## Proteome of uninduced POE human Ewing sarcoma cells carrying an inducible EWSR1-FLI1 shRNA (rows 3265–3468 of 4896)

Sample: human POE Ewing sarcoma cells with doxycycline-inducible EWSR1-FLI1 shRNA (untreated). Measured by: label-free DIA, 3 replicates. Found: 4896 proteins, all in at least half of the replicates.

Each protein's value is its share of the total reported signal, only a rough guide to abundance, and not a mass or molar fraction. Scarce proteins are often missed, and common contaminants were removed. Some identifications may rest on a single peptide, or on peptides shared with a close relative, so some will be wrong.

| gene | protein id | description | abundance (ppm) |
| --- | --- | --- | --- |
| NAGA | P17050 | Alpha-N-acetylgalactosaminidase | 18 |
| UBA52 | P62987 | Ubiquitin-ribosomal protein eL40 fusion protein | 18 |
| FOXK1 | P85037 | Forkhead box protein K1 | 18 |
| CNOT10 | Q9H9A5 | CCR4-NOT transcription complex subunit 10 | 18 |
| UQCRB | P14927 | Cytochrome b-c1 complex subunit 7 | 18 |
| CDC42EP4 | Q9H3Q1 | Cdc42 effector protein 4 | 18 |
| PIH1D1 | Q9NWS0 | PIH1 domain-containing protein 1 | 18 |
| CUSTOS | Q96C57 | Protein CUSTOS | 18 |
| GID8 | Q9NWU2 | Glucose-induced degradation protein 8 homolog | 18 |
| HSD17B11 | Q8NBQ5 | Estradiol 17-beta-dehydrogenase 11 | 18 |
| MARCHF5 | Q9NX47 | E3 ubiquitin-protein ligase MARCHF5 | 18 |
| CCDC28A | Q8IWP9 | Coiled-coil domain-containing protein 28A | 18 |
| CACUL1 | Q86Y37 | CDK2-associated and cullin domain-containing protein 1 | 18 |
| SCLY | Q96I15 | Selenocysteine lyase | 18 |
| MRPL18 | Q9H0U6 | Large ribosomal subunit protein uL18m | 18 |
| ASAH1 | Q13510 | Acid ceramidase | 18 |
| DNM1 | Q05193 | Dynamin-1 | 18 |
| GPX4 | P36969 | Phospholipid hydroperoxide glutathione peroxidase GPX4 | 18 |
| COQ5 | Q5HYK3 | 2-methoxy-6-polyprenyl-1,4-benzoquinol methylase, mitochondrial | 18 |
| CISD1 | Q9NZ45 | CDGSH iron-sulfur domain-containing protein 1 | 18 |
| DHPS | P49366 | Deoxyhypusine synthase | 18 |
| NIP7 | Q9Y221 | 60S ribosome subunit biogenesis protein NIP7 homolog | 18 |
| CEP97 | Q8IW35 | Centrosomal protein of 97 kDa | 18 |
| MEX3A | A1L020 | RNA-binding protein MEX3A | 18 |
| THYN1 | Q9P016 | Thymocyte nuclear protein 1 | 18 |
| CD59 | P13987 | CD59 glycoprotein | 17 |
| SPOUT1 | Q5T280 | 28S rRNA (uridine-N(3))-methyltransferase | 17 |
| SERPINE1 | P05121 | Plasminogen activator inhibitor 1 | 17 |
| ZCCHC8 | Q6NZY4 | Zinc finger CCHC domain-containing protein 8 | 17 |
| PRMT8 | Q9NR22 | Protein arginine N-methyltransferase 8 | 17 |
| TUBGCP2 | Q9BSJ2 | Gamma-tubulin complex component 2 | 17 |
| MCAM | P43121 | Cell surface glycoprotein MUC18 | 17 |
| ERGIC2 | Q96RQ1 | Endoplasmic reticulum-Golgi intermediate compartment protein 2 | 17 |
| ITGA2 | P17301 | Integrin alpha-2 | 17 |
| NCAPG2 | Q86XI2 | Condensin-2 complex subunit G2 | 17 |
| GTSE1 | Q9NYZ3 | G2 and S phase-expressed protein 1 | 17 |
| CFL2 | Q9Y281 | Cofilin-2 | 17 |
| ARHGAP30 | Q7Z6I6 | Rho GTPase-activating protein 30 | 17 |
| LTV1 | Q96GA3 | Protein LTV1 homolog | 17 |
| DR1 | Q01658 | Protein Dr1 | 17 |
| CSRP3 | P50461 | Cysteine and glycine-rich protein 3 | 17 |
| GCC2 | Q8IWJ2 | GRIP and coiled-coil domain-containing protein 2 | 17 |
| BRD3 | Q15059 | Bromodomain-containing protein 3 | 17 |
| METTL3 | Q86U44 | N(6)-adenosine-methyltransferase catalytic subunit METTL3 | 17 |
| PLCH2 | O75038 | 1-phosphatidylinositol 4,5-bisphosphate phosphodiesterase eta-2 | 17 |
| RAB4A | P20338 | Ras-related protein Rab-4A | 17 |
| MED1 | Q15648 | Mediator of RNA polymerase II transcription subunit 1 | 17 |
| IBA57 | Q5T440 | Iron-sulfur cluster assembly factor IBA57, mitochondrial | 17 |
| PPP2R5E | Q16537 | Serine/threonine-protein phosphatase 2A 56 kDa regulatory subunit epsilon isoform | 17 |
| PLCH1 | Q4KWH8 | 1-phosphatidylinositol 4,5-bisphosphate phosphodiesterase eta-1 | 17 |
| THUMPD3 | Q9BV44 | tRNA (guanine(6)-N(2))-methyltransferase THUMP3 | 17 |
| NUP62 | P37198 | Nuclear pore glycoprotein p62 | 17 |
| GPHN | Q9NQX3 | Gephyrin | 17 |
| PDCD2L | Q9BRP1 | Programmed cell death protein 2-like | 17 |
| MRPL34 | Q9BQ48 | Large ribosomal subunit protein bL34m | 17 |
| MALSU1 | Q96EH3 | Mitochondrial assembly of ribosomal large subunit protein 1 | 17 |
| C2CD5 | Q86YS7 | C2 domain-containing protein 5 | 17 |
| CKAP2 | Q8WWK9 | Cytoskeleton-associated protein 2 | 17 |
| MBOAT7 | Q96N66 | Membrane-bound acylglycerophosphatidylinositol O-acyltransferase MBOAT7 | 17 |
| DNMT3A | Q9Y6K1 | DNA (cytosine-5)-methyltransferase 3A | 17 |
| LGALSL | Q3ZCW2 | Galectin-related protein | 17 |
| SYNGR2 | O43760 | Synaptogyrin-2 | 17 |
| WDR46 | O15213 | WD repeat-containing protein 46 | 17 |
| TIGAR | Q9NQ88 | Fructose-2,6-bisphosphatase TIGAR | 17 |
| IRF6 | O14896 | Interferon regulatory factor 6 | 17 |
| SNAP23 | O00161 | Synaptosomal-associated protein 23 | 17 |
| MPEG1 | Q2M385 | Macrophage-expressed gene 1 protein | 17 |
| CHMP6 | Q96FZ7 | Charged multivesicular body protein 6 | 17 |
| ZNFX1 | Q9P2E3 | NFX1-type zinc finger-containing protein 1 | 17 |
| SNX27 | Q96L92 | Sorting nexin-27 | 17 |
| ENDOG | Q14249 | Endonuclease G, mitochondrial | 17 |
| FIP1L1 | Q6UN15 | Pre-mRNA 3'-end-processing factor FIP1 | 17 |
| CTDSPL2 | Q05D32 | CTD small phosphatase-like protein 2 | 17 |
| SYDE1 | Q6ZW31 | Rho GTPase-activating protein SYDE1 | 17 |
| NDRG2 | Q9UN36 | Protein NDRG2 | 17 |
| AP3S1 | Q92572 | AP-3 complex subunit sigma-1 | 17 |
| LSM1 | O15116 | U6 snRNA-associated Sm-like protein LSm1 | 17 |
| BPI | P17213 | Bactericidal permeability-increasing protein | 17 |
| RWDD4 | Q6NW29 | RWD domain-containing protein 4 | 17 |
| PARG | Q86W56 | Poly(ADP-ribose) glycohydrolase | 17 |
| HSPG2 | P98160 | Basement membrane-specific heparan sulfate proteoglycan core protein | 17 |
| CRYZL1 | O95825 | Quinone oxidoreductase-like protein 1 | 17 |
| ERI3 | O43414 | ERI1 exoribonuclease 3 | 17 |
| TOLLIP | Q9H0E2 | Toll-interacting protein | 17 |
| UBL7 | Q96S82 | Ubiquitin-like protein 7 | 17 |
| CPSF4 | O95639 | Cleavage and polyadenylation specificity factor subunit 4 | 16 |
| DOLPP1 | Q86YN1 | Dolichyldiphosphatase 1 | 16 |
| IMP3 | Q9NV31 | U3 small nucleolar ribonucleoprotein protein IMP3 | 16 |
| MT-ND3 | P03897 | NADH-ubiquinone oxidoreductase chain 3 | 16 |
| YTHDF1 | Q9BYJ9 | YTH domain-containing family protein 1 | 16 |
| UBAP2 | Q5T6F2 | Ubiquitin-associated protein 2 | 16 |
| SPAST | Q9UBP0 | Spastin | 16 |
| ITM2A | O43736 | Integral membrane protein 2A | 16 |
| CPD | O75976 | Carboxypeptidase D | 16 |
| TRMT2B | Q96GJ1 | tRNA (uracil-5-)-methyltransferase homolog B | 16 |
| PEPD | P12955 | Xaa-Pro dipeptidase | 16 |
| SMPD4 | Q9NXE4 | Sphingomyelin phosphodiesterase 4 | 16 |
| TTYH3 | Q9C0H2 | Protein tweety homolog 3 | 16 |
| NPTN | Q9Y639 | Neuroplastin | 16 |
| TRABD | Q9H4I3 | TraB domain-containing protein | 16 |
| IER3IP1 | Q9Y5U9 | Immediate early response 3-interacting protein 1 | 16 |
| CRYZ | Q08257 | Quinone oxidoreductase | 16 |
| TACC3 | Q9Y6A5 | Transforming acidic coiled-coil-containing protein 3 | 16 |
| LAMP2 | P13473 | Lysosome-associated membrane glycoprotein 2 | 16 |
| SAMD1 | Q6SPF0 | Sterile alpha motif domain-containing protein 1 | 16 |
| EXOSC1 | Q9Y3B2 | Exosome complex component CSL4 | 16 |
| NCBP2 | P52298 | Nuclear cap-binding protein subunit 2 | 16 |
| TBC1D10B | Q4KMP7 | TBC1 domain family member 10B | 16 |
| RBMXL1 | Q96E39 | RNA binding motif protein, X-linked-like-1 | 16 |
| ITCH | Q96J02 | E3 ubiquitin-protein ligase Itchy homolog | 16 |
| CNKSR2 | Q8WXI2 | Connector enhancer of kinase suppressor of ras 2 | 16 |
| PTDSS2 | Q9BVG9 | Phosphatidylserine synthase 2 | 16 |
| NFU1 | Q9UMS0 | NFU1 iron-sulfur cluster scaffold homolog, mitochondrial | 16 |
| CENPK | Q9BS16 | Centromere protein K | 16 |
| VPS53 | Q5VIR6 | Vacuolar protein sorting-associated protein 53 homolog | 16 |
| HIBADH | P31937 | 3-hydroxyisobutyrate dehydrogenase, mitochondrial | 16 |
| CHMP3 | Q9Y3E7 | Charged multivesicular body protein 3 | 16 |
| NT5C3A | Q9H0P0 | Cytosolic 5'-nucleotidase 3A | 16 |
| ZFC3H1 | O60293 | Zinc finger C3H1 domain-containing protein | 16 |
| AGTRAP | Q6RW13 | Type-1 angiotensin II receptor-associated protein | 16 |
| PAK1IP1 | Q9NWT1 | p21-activated protein kinase-interacting protein 1 | 16 |
| FNTB | P49356 | Protein farnesyltransferase subunit beta | 16 |
| ZG16B | Q96DA0 | Pancreatic adenocarcinoma up-regulated factor | 16 |
| EXOSC4 | Q9NPD3 | Exosome complex component RRP41 | 16 |
| MANF | P55145 | Mesencephalic astrocyte-derived neurotrophic factor | 16 |
| ARK2N | Q96B23 | Protein ARK2N | 16 |
| TSPAN3 | O60637 | Tetraspanin-3 | 16 |
| CUEDC2 | Q9H467 | CUE domain-containing protein 2 | 16 |
| PRKAB1 | Q9Y478 | 5'-AMP-activated protein kinase subunit beta-1 | 16 |
| GAPDHS | O14556 | Glyceraldehyde-3-phosphate dehydrogenase, testis-specific | 16 |
| HIF1AN | Q9NWT6 | Hypoxia-inducible factor 1-alpha inhibitor | 16 |
| PATL1 | Q86TB9 | Protein PAT1 homolog 1 | 16 |
| CC2D1A | Q6P1N0 | Coiled-coil and C2 domain-containing protein 1A | 16 |
| SH3KBP1 | Q96B97 | SH3 domain-containing kinase-binding protein 1 | 16 |
| GKAP1 | Q5VSY0 | G kinase-anchoring protein 1 | 16 |
| LYRM7 | Q5U5X0 | Complex III assembly factor LYRM7 | 16 |
| GPN3 | Q9UHW5 | GPN-loop GTPase 3 | 16 |
| EXOC3 | O60645 | Exocyst complex component 3 | 16 |
| HMGN5 | P82970 | High mobility group nucleosome-binding domain-containing protein 5 | 16 |
| METTL1 | Q9UBP6 | tRNA (guanine-N(7)-)-methyltransferase | 16 |
| CASP6 | P55212 | Caspase-6 | 16 |
| DNAAF10 | Q96MX6 | Dynein axonemal assembly factor 10 | 16 |
| REXO2 | Q9Y3B8 | Oligoribonuclease, mitochondrial | 16 |
| ZNHIT2 | Q9UHR6 | Zinc finger HIT domain-containing protein 2 | 16 |
| COG5 | Q9UP83 | Conserved oligomeric Golgi complex subunit 5 | 16 |
| GRK2 | P25098 | Beta-adrenergic receptor kinase 1 | 16 |
| MRPS10 | P82664 | Small ribosomal subunit protein uS10m | 16 |
| H6PD | O95479 | GDH/6PGL endoplasmic bifunctional protein | 16 |
| SNRNP27 | Q8WVK2 | U4/U6.U5 small nuclear ribonucleoprotein 27 kDa protein | 16 |
| ATP6AP1 | Q15904 | V-type proton ATPase subunit S1 | 16 |
| RAF1 | P04049 | RAF proto-oncogene serine/threonine-protein kinase | 16 |
| RPUSD2 | Q8IZ73 | Pseudouridylate synthase RPUSD2 | 16 |
| NME3 | Q13232 | Nucleoside diphosphate kinase 3 | 16 |
| TXNRD2 | Q9NNW7 | Thioredoxin reductase 2, mitochondrial | 16 |
| ATP1B1 | P05026 | Sodium/potassium-transporting ATPase subunit beta-1 | 16 |
| FTO | Q9C0B1 | Alpha-ketoglutarate-dependent dioxygenase FTO | 16 |
| MAB21L4 | Q08AI8 | Protein mab-21-like 4 | 16 |
| ISOC2 | Q96AB3 | Isochorismatase domain-containing protein 2 | 16 |
| TTF2 | Q9UNY4 | Transcription termination factor 2 | 16 |
| TP53I3 | Q53FA7 | Quinone oxidoreductase PIG3 | 16 |
| CHD8 | Q9HCK8 | Chromodomain-helicase-DNA-binding protein 8 | 16 |
| MT-ATP8 | P03928 | ATP synthase F(0) complex subunit 8 | 15 |
| CLTB | P09497 | Clathrin light chain B | 15 |
| UBN2 | Q6ZU65 | Ubinuclein-2 | 15 |
| PHC2 | Q8IXK0 | Polyhomeotic-like protein 2 | 15 |
| PRKAR1B | P31321 | cAMP-dependent protein kinase type I-beta regulatory subunit | 15 |
| FAS | P25445 | Tumor necrosis factor receptor superfamily member 6 | 15 |
| SPATA16 | Q9BXB7 | Spermatogenesis-associated protein 16 | 15 |
| PDE6D | O43924 | Retinal rod rhodopsin-sensitive cGMP 3',5'-cyclic phosphodiesterase subunit delta | 15 |
| AGRN | O00468 | Agrin | 15 |
| DCAF13 | Q9NV06 | DDB1- and CUL4-associated factor 13 | 15 |
| PTRHD1 | Q6GMV3 | Putative peptidyl-tRNA hydrolase PTRHD1 | 15 |
| RARS2 | Q5T160 | Probable arginine--tRNA ligase, mitochondrial | 15 |
| RPS6KB1 | P23443 | Ribosomal protein S6 kinase beta-1 | 15 |
| TBC1D8B | Q0IIM8 | TBC1 domain family member 8B | 15 |
| RGS9 | O75916 | Regulator of G-protein signaling 9 | 15 |
| UBL5 | Q9BZL1 | Ubiquitin-like protein 5 | 15 |
| MYO10 | Q9HD67 | Unconventional myosin-X | 15 |
| CORO7 | P57737 | Coronin-7 | 15 |
| NDUFA11 | Q86Y39 | NADH dehydrogenase [ubiquinone] 1 alpha subcomplex subunit 11 | 15 |
| SUMO1 | P63165 | Small ubiquitin-related modifier 1 | 15 |
| RMDN1 | Q96DB5 | Regulator of microtubule dynamics protein 1 | 15 |
| ARHGEF7 | Q14155 | Rho guanine nucleotide exchange factor 7 | 15 |
| ALG6 | Q9Y672 | Dolichyl pyrophosphate Man9GlcNAc2 alpha-1,3-glucosyltransferase | 15 |
| ITPK1 | Q13572 | Inositol-tetrakisphosphate 1-kinase | 15 |
| MTPN | P58546 | Myotrophin | 15 |
| DLGAP4 | Q9Y2H0 | Disks large-associated protein 4 | 15 |
| GSK3A | P49840 | Glycogen synthase kinase-3 alpha | 15 |
| HSPA13 | P48723 | Heat shock 70 kDa protein 13 | 15 |
| RPS19BP1 | Q86WX3 | Active regulator of SIRT1 | 15 |
| CDK12 | Q9NYV4 | Cyclin-dependent kinase 12 | 15 |
| NDUFS4 | O43181 | NADH dehydrogenase [ubiquinone] iron-sulfur protein 4, mitochondrial | 15 |
| GTF2E2 | P29084 | Transcription initiation factor IIE subunit beta | 15 |
| ROCK1 | Q13464 | Rho-associated protein kinase 1 | 15 |
| ASCC2 | Q9H1I8 | Activating signal cointegrator 1 complex subunit 2 | 15 |
| STAG1 | Q8WVM7 | Cohesin subunit SA-1 | 15 |
| PUM2 | Q8TB72 | Pumilio homolog 2 | 15 |
| PPP2R5C | Q13362 | Serine/threonine-protein phosphatase 2A 56 kDa regulatory subunit gamma isoform | 15 |
| FYB1 | O15117 | FYN-binding protein 1 | 15 |
| TJAP1 | Q5JTD0 | Tight junction-associated protein 1 | 15 |
| PDCL | Q13371 | Phosducin-like protein | 15 |
| MGME1 | Q9BQP7 | Mitochondrial genome maintenance exonuclease 1 | 15 |
| ENPP1 | P22413 | Ectonucleotide pyrophosphatase/phosphodiesterase family member 1 | 15 |
| PITPNM1 | O00562 | Membrane-associated phosphatidylinositol transfer protein 1 | 15 |